A0A1D5PCD2, A2M_recep domain-containing protein, Gallus gallus

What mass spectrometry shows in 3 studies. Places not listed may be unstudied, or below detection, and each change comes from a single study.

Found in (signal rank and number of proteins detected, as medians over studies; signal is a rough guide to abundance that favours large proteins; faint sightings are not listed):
blood plasma: rank 17 of 160 (1 study)

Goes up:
day 6 vs day 1 of chondrogenic culture — chondrogenic micromass cultures from chicken embryonic limb bud chondroprogenitor cells — 1.7-fold (n=3)

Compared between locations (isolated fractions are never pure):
migrasomes (collagen) vs cell body — Gallus gallus embryo cells — 2-fold higher (n=3)
migrasomes (trypsin) vs cell body — Gallus gallus embryo cells — 2.3-fold higher (n=2)